Title: 60S ribosomal protein L13 (CTHT_0045000) in Chaetomium thermophilum

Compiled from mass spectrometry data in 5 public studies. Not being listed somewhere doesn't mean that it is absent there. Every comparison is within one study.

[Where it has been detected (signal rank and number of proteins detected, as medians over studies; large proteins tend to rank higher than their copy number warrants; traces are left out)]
- cultured cells | no. 39 of 5000 (1 study)
- mycelium | no. 510 of 3700 (1 study)

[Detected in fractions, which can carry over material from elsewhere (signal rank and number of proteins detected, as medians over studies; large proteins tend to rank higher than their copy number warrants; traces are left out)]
- cultured cells, high-molecular-weight SEC fractions | no. 37 of 3000 (1 study)

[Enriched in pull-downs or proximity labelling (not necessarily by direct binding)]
- IgG-Sepharose TAP pull-outs from mycelium of Chaetomium thermophilum | Naa15 pull-down vs untagged wild-type control | 3.1× (n=3)
- ribosome-pellet fraction of anti-FLAG pull-downs from Chaetomium thermophilum membranes | SND3-TwinStrep/CCDC47-FLAG pull-down vs wild-type control pull-down, both in the ribosome-pellet fraction | 2.2× (n=4)